## NCU11259 – SAP domain-containing protein, Neurospora crassa [A7UWA9]

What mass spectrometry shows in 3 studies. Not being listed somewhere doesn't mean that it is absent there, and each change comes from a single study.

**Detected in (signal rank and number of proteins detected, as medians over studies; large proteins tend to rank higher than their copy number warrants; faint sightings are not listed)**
• conidia: no. 1100 of 3600 (1 study)
• cultured cells: no. 1200 of 3200 (2 studies, 1100 to 1400)
• mycelium: no. 1500 of 3600 (1 study)